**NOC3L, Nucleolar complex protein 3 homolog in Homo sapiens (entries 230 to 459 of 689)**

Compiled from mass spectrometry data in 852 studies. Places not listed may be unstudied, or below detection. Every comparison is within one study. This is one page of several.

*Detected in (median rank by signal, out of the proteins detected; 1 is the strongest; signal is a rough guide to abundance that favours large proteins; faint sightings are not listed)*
- Hs 578T cells | no. 1900 of 5600 (2 studies, 960 to 2800)
- astrocytes | no. 1700 of 4800 (2 studies, 1500 to 2000)
- metastatic pancreatic ductal adenocarcinoma tumor | no. 2100 of 7000 (1 study)
- low-grade serous ovarian cancer cells | no. 1500 of 3400 (1 study)
- pluripotent stem cells | no. 1900 of 5600 (1 study)
- RPMI-8226 cells | no. 2000 of 6200 (2 studies, 1600 to 2400)
- pancreas | no. 2000 of 6200 (1 study)
- colon cancer cells | no. 2000 of 6100 (1 study)
- SW480 cells | no. 2100 of 6700 (8 studies, middle half 1700 to 2800)
- HFF-1 cells (Homo sapiens with Human betaherpesvirus 5) | no. 1800 of 5100 (1 study)
- SK-N-BE(2)-C cells | no. 1800 of 4700 (1 study)
- HFF-1 cells | no. 2200 of 7200 (2 studies, 1900 to 2500)
- melanoma | no. 2200 of 7300 (1 study)
- bone marrow mesenchymal stem cells | no. 1900 of 5500 (2 studies, 1500 to 2400)
- LNCaP cells | no. 2100 of 6400 (4 studies, 1200 to 2300)
- SeAx cells | no. 1500 of 3500 (1 study)
- RPE1 cells | no. 1900 of 5100 (2 studies, 1500 to 2200)
- OCI-AML3 cells | no. 1700 of 4300 (3 studies, 1700 to 2300)
- LNCaP-abl cells | no. 1100 of 1900 (1 study)
- KBM-7 cells | no. 2300 of 7500 (1 study)
- 22Rv1 cells | no. 1900 of 5200 (7 studies, 1100 to 2800)
- skin fibroblasts | no. 2000 of 5700 (3 studies, 1700 to 2200)
- HepAD38 cells | no. 1700 of 4400 (1 study)
- embryoid bodies | no. 2200 of 7200 (1 study)
- glioblastoma stem cells | no. 1300 of 2500 (1 study)
- umbilical vein endothelial cells | no. 2000 of 5600 (4 studies, 1400 to 2700)
- CD8+ CAR-T cells | no. 2100 of 6400 (1 study)
- pericytes | no. 2100 of 6500 (1 study)
- AC16 cells (Homo sapiens with Severe acute respiratory syndrome coronavirus 2) | no. 1800 of 4400 (1 study)
- TT cells | no. 2400 of 8100 (1 study)
- RD cells (Homo sapiens with Enterovirus A71) | no. 1400 of 2600 (1 study)
- ERα-CALUX cells | no. 1800 of 4700 (1 study)
- SK-N-SH cells (Homo sapiens with Severe acute respiratory syndrome coronavirus 2) | no. 1800 of 4600 (1 study)
- HT-29 cells | no. 2300 of 7500 (5 studies, 980 to 3500)
- MV4-11 cells | no. 2100 of 6300 (6 studies, 1500 to 3200)
- Huh7 xenograft tumor (Homo sapiens with Mus musculus) | no. 1800 of 4400 (1 study)
- A1847 cells | no. 1800 of 4400 (1 study)
- HD-MB03 cells | no. 1800 of 4300 (2 studies, 1400 to 2200)
- MO3.13 cells | no. 1300 of 2400 (2 studies, 890 to 1800)
- SQ20B cells | no. 1500 of 3200 (1 study)
- Huh1 cells | no. 2100 of 5900 (2 studies, 1600 to 2500)
- H460 cells | no. 1900 of 4800 (2 studies)
- osteoblasts | no. 2300 of 7100 (1 study)
- HEL cells | no. 2000 of 5500 (1 study)
- A673 cells | no. 2100 of 5900 (2 studies, 920 to 3300)
- Panc-1 cells | no. 2200 of 6600 (5 studies, 100 to 2700)
- U-87 MG cells | no. 2000 of 5200 (4 studies, 810 to 2000)
- iPSC-derived neuronal cells | no. 2400 of 7600 (1 study)
- DLD-1 cells | no. 1700 of 3800 (9 studies, middle half 1400 to 2200)
- NB4 cells | no. 2000 of 4900 (2 studies, 1600 to 2300)
- meibomian gland carcinoma cells | no. 1700 of 3800 (1 study)
- MDA-MB-468 cells | no. 2200 of 6200 (4 studies, 980 to 2600)
- HPAC cells | no. 2200 of 6100 (1 study)
- hepatic stellate cells | no. 2300 of 6400 (1 study)
- C3A cells | no. 1700 of 3400 (1 study)
- lymphoma cell lines | no. 2700 of 9100 (1 study)
- MCF-7 cells | no. 2300 of 6500 (18 studies, middle half 1600 to 2900)
- A-498 cells | no. 2500 of 7400 (1 study)
- H1688 cells | no. 1300 of 2200 (1 study)
- Panc 10.05 cells | no. 2100 of 5500 (1 study)
- LP-1 cells | no. 2600 of 8100 (1 study)
- colorectal tumor | no. 2900 of 10000 (1 study)
- lung microvascular endothelial cells | no. 2000 of 4600 (1 study)
- C1R cells | no. 1400 of 2200 (1 study)
- AMO-1 cells | no. 1800 of 3900 (2 studies, 1800 to 1900)
- SK-N-BE(2) cells | no. 2400 of 6600 (2 studies, 1300 to 3500)
- hepatocytes | no. 2000 of 4800 (4 studies, 980 to 3000)
- OCI cells | no. 1600 of 2900 (1 study)
- stem cell-derived cerebral organoids | no. 2200 of 5600 (1 study)
- iPSC-derived retinal pigment epithelium | no. 2600 of 7600 (1 study)
- NCI-H1975 cells | no. 2200 of 5500 (2 studies, 2100 to 2300)
- GAMG cells | no. 2500 of 7000 (2 studies)
- peripheral blood AML blasts | no. 2200 of 5500 (1 study)
- KMS-34 cells | no. 2000 of 4700 (1 study)
- 786-O cells | no. 1400 of 2200 (1 study)
- QH cells | no. 1800 of 3500 (1 study)
- ovarian tumor | no. 2600 of 7300 (3 studies, 2500 to 3600)
- PC-3 cells | no. 2400 of 6400 (9 studies, middle half 1900 to 2600)
- NB1 cells | no. 2800 of 8300 (2 studies, 2600 to 2900)
- NCI-H23 cells | no. 2400 of 6100 (2 studies, 790 to 3900)
- ReN-derived astrocytes | no. 1500 of 2300 (1 study)
- glioma stem cells | no. 2500 of 7000 (3 studies, 1800 to 2700)
- LS1034 cells | no. 2700 of 7900 (1 study)
- Ramos cells | no. 2000 of 4300 (4 studies, 1500 to 2000)
- JHOC-5 cells | no. 2500 of 6900 (2 studies, 1800 to 3200)
- EBC-1 cells | no. 2600 of 7100 (1 study)
- BE(2)-C cells | no. 2300 of 5400 (2 studies, 2100 to 2400)
- MKL-1 cells (Homo sapiens with Merkel cell polyomavirus) | no. 1900 of 3900 (1 study)
- THP-1 cells | no. 2400 of 5900 (11 studies, middle half 1900 to 2700)
- VCaP cells | no. 2400 of 6300 (2 studies, 1700 to 3200)
- C-28/I2 cells | no. 1900 of 3800 (1 study)
- AGS cells | no. 2500 of 6500 (2 studies)
- ACH-3P cells | no. 1600 of 2600 (1 study)
- A549 cells (Homo sapiens with Severe acute respiratory syndrome coronavirus 2) | no. 2000 of 4100 (4 studies, 1400 to 2300)
- iPSC-derived myoblasts | no. 2300 of 5700 (1 study)
- pericytes (Homo sapiens with Severe acute respiratory syndrome coronavirus 2) | no. 2500 of 6500 (1 study)
- OECM-1 cells | no. 2500 of 6700 (1 study)
- mobilized peripheral blood CD34+ cells | no. 2800 of 8300 (1 study)
- iPSC-derived astrocytes | no. 2600 of 6800 (4 studies, 1500 to 4300)
- neural progenitor cells | no. 2700 of 7300 (3 studies, 2300 to 4400)
- pericytes (Homo sapiens with Human immunodeficiency virus 1 with Severe acute respiratory syndrome coronavirus 2) | no. 2500 of 6500 (1 study)
- THP-1 cells (Homo sapiens with Semliki Forest virus) | no. 2200 of 4900 (1 study)
- LPS141 cells | no. 2600 of 6600 (1 study)
- glioblastoma cells | no. 2900 of 8700 (2 studies, 2300 to 3500)
- HUVEC | no. 2700 of 7500 (4 studies, 1900 to 3300)
- HSMM-C3 cells | no. 2000 of 4100 (1 study)
- keratinocytes | no. 2000 of 4000 (5 studies, 1300 to 3200)
- cholangiocytes | no. 2800 of 7500 (1 study)
- foreskin fibroblasts | no. 2700 of 7200 (1 study)
- T47D cells | no. 2200 of 4700 (6 studies, 560 to 2500)
- enteroids | no. 2500 of 6300 (1 study)
- naive pluripotent stem cells | no. 2100 of 4300 (1 study)
- peripheral blood leukemia cells | no. 2400 of 5600 (3 studies, 2200 to 2600)
- H1944 cells | no. 1700 of 2700 (1 study)
- GSC456 glioblastoma stem cells | no. 2700 of 7000 (1 study)
- hematopoietic stem cells | no. 1900 of 3500 (1 study)
- 2102Ep cells | no. 1800 of 3200 (1 study)
- iPSC-derived midbrain progenitor cells | no. 2700 of 6700 (1 study)
- induced regulatory T cells | no. 1900 of 3500 (1 study)
- AML cells | no. 2500 of 5800 (4 studies, 1200 to 3400)
- iPSC-derived microglia | no. 2700 of 6500 (1 study)
- monocyte-derived macrophages | no. 2500 of 5700 (3 studies, 2200 to 3100)
- amniotic fluid cells | no. 1700 of 2700 (1 study)
- JSQ-3 cells | no. 1900 of 3300 (1 study)
- skin tumor | no. 2700 of 6500 (1 study)
- endothelial cells | no. 2200 of 4300 (1 study)
- MM.1S cells | no. 2600 of 5900 (7 studies, 1400 to 4400)
- myotubes | no. 1700 of 2500 (1 study)
- H441 cells | no. 3000 of 7700 (2 studies, 1900 to 4000)
- DAOY cells | no. 2600 of 5900 (2 studies, 2000 to 3200)
- naive T cells | no. 2500 of 5400 (1 study)
- liver | no. 2400 of 5200 (4 studies, 1500 to 3000)
- UM-UC-3 cells | no. 2200 of 4100 (2 studies)
- EA.hy926 cells | no. 3000 of 7900 (2 studies, 1300 to 4700)
- activated CD4+ T cells | no. 2000 of 3400 (1 study)
- THP-1 macrophages | no. 2500 of 5500 (5 studies, 1100 to 3100)
- MFM223 and MDA-MB-231 cells | no. 2800 of 6900 (1 study)
- acute myeloid leukemia cells | no. 2200 of 4300 (1 study)
- bronchial epithelial cells (Homo sapiens with Severe acute respiratory syndrome-related coronavirus) | no. 2500 of 5400 (1 study)
- N/TERT keratinocytes | no. 2300 of 4700 (1 study)
- blastocyst | no. 2600 of 5800 (1 study)
- HSC-6 cells | no. 1900 of 3200 (1 study)
- WPMY-1 cells | no. 1900 of 3100 (1 study)
- SK-N-SH cells | no. 2000 of 3300 (1 study)
- WM-266-4 cells | no. 1700 of 2500 (1 study)
- SKOV3-IP1 cells | no. 2700 of 6300 (1 study)
- 92-1 cells | no. 1900 of 2900 (1 study)
- patient-derived tumoroids | no. 2800 of 6600 (1 study)
- ChiPS4 cells | no. 2100 of 3900 (1 study)
- AsPC-1 cells | no. 2500 of 5300 (2 studies, 2400 to 2600)
- A2780 cells | no. 3000 of 7300 (3 studies, 1700 to 3700)
- olfactory neuroepithelial cells | no. 1900 of 2900 (1 study)
- bronchial epithelial cells | no. 2600 of 5500 (1 study)
- RCC4 cells | no. 2800 of 6300 (1 study)
- NCH82 cells | no. 1800 of 2600 (1 study)
- kidney organoids | no. 2300 of 4200 (1 study)
- ACHN cells | no. 2100 of 3400 (1 study)
- cerebral organoids | no. 2900 of 6800 (5 studies, 950 to 5300)
- liver metastasis | no. 3000 of 7000 (1 study)
- T cells | no. 2400 of 4600 (4 studies, 1200 to 3400)
- endothelial colony forming cells | no. 3200 of 8300 (1 study)
- Burkitt lymphoma tumor | no. 2500 of 4900 (1 study)
- brainstem organoids | no. 1900 of 3000 (1 study)
- HEK293A cells | no. 2400 of 4400 (1 study)
- OV81.2 cells | no. 3000 of 7200 (1 study)
- brain endothelial cells | no. 3300 of 8500 (1 study)
- CD4+ CAR-T cells | no. 2600 of 5100 (1 study)
- iPSC-derived neurons | no. 3000 of 6800 (6 studies, 1700 to 4600)
- KGN cells | no. 2200 of 3800 (2 studies, 2200 to 2300)
- OPM-2 cells | no. 3200 of 8100 (1 study)
- NCI-H838 cells | no. 2000 of 3100 (1 study)
- tonsil | no. 2600 of 5000 (1 study)
- lentoid bodies | no. 3400 of 8700 (1 study)
- kidney endothelial cells | no. 3300 of 8500 (1 study)
- HBEC3-KT cells | no. 2500 of 4600 (1 study)
- skeletal muscle myotubes | no. 2100 of 3400 (2 studies, 1900 to 2300)
- UPMD2 cells | no. 2100 of 3200 (1 study)
- PNT1A cells | no. 2700 of 5300 (1 study)
- HCCLM3 cells | no. 2800 of 5800 (1 study)
- organotypic epidermis | no. 3000 of 6700 (1 study)
- SK-N-SH cells (Homo sapiens with West Nile virus) | no. 2100 of 3200 (1 study)
- breast tumor | no. 2500 of 4600 (1 study)
- dermal fibroblasts | no. 2800 of 5800 (6 studies, 2200 to 3900)
- bronchial epithelial cells (Homo sapiens with Severe acute respiratory syndrome coronavirus 2) | no. 2700 of 5400 (1 study)
- luminal progenitor cells | no. 2800 of 5800 (1 study)
- HLE-B3 cells | no. 2500 of 4600 (1 study)
- SCC-25 cells | no. 2100 of 3300 (1 study)
- iPSC-derived cardioids | no. 2500 of 4600 (1 study)
- QBI-293 cells | no. 3100 of 7000 (1 study)
- lung endothelial cells | no. 3500 of 8500 (1 study)
- induced hepatocytes | no. 2900 of 5900 (1 study)
- testis | no. 2800 of 5700 (1 study)
- UPMM3 cells | no. 2100 of 3200 (1 study)
- peripheral blood leukocytes | no. 2400 of 4100 (1 study)
- BJ-5ta cells | no. 3000 of 6400 (1 study)
- MOLT-16 cells | no. 2200 of 3400 (1 study)
- iPSC-derived cardiomyocytes | no. 3100 of 6400 (4 studies, 1900 to 3700)
- leukemic stem/progenitor cells | no. 3400 of 7800 (1 study)
- aortic endothelial cells | no. 3600 of 8600 (1 study)
- LS174T cells | no. 3000 of 6000 (1 study)
- HPAF-II cells | no. 2700 of 4900 (1 study)
- liver spheroids | no. 3000 of 5900 (1 study)
- SK-N-SH cells (Homo sapiens with Japanese encephalitis virus) | no. 2200 of 3200 (1 study)
- pancreatic stellate cells | no. 2500 of 4200 (1 study)
- cardiac endothelial cells | no. 3600 of 8400 (1 study)
- granulosa cells | no. 2800 of 5200 (2 studies, 2100 to 3600)
- iPS cells | no. 2600 of 4300 (3 studies, 1800 to 2800)
- skin organoid epidermis | no. 3300 of 7100 (1 study)
- liver endothelial cells | no. 3700 of 8400 (1 study)
- pleura | no. 3000 of 5500 (1 study)
- telencephalic organoids | no. 3100 of 5900 (1 study)
- peripheral blood mononuclear cells | no. 3100 of 6100 (2 studies, 2600 to 3600)
- OMM2.5 cells | no. 2300 of 3400 (1 study)
- IMR-90 cells | no. 3500 of 7500 (1 study)
- blood outgrowth endothelial cells | no. 3700 of 8300 (1 study)
- SK-OV-3 cells | no. 2800 of 4800 (1 study)
- synovial membrane | no. 3400 of 7000 (1 study)
- pancreatic tumor | no. 3700 of 8200 (2 studies, 3500 to 3900)
- retinal pigment epithelium | no. 3500 of 7100 (1 study)
- OVSAHO cells | no. 2900 of 5000 (1 study)
- mesangial cells | no. 3400 of 6800 (1 study)
- low-grade serous ovarian carcinoma cell lines | no. 3000 of 5500 (1 study)
- placenta barrier model | no. 3500 of 7000 (1 study)
- SW1463 cells | no. 3800 of 8600 (1 study)
- colon organoids | no. 3600 of 7500 (1 study)
- tumor | no. 3300 of 6200 (1 study)
- WaGa cells (Homo sapiens with Merkel cell polyomavirus) | no. 2600 of 4000 (1 study)
- ES-2 cells | no. 2900 of 4800 (1 study)
- CuFi-5 cells | no. 2600 of 3700 (1 study)
- AML blasts | no. 3200 of 5800 (2 studies, 3000 to 3400)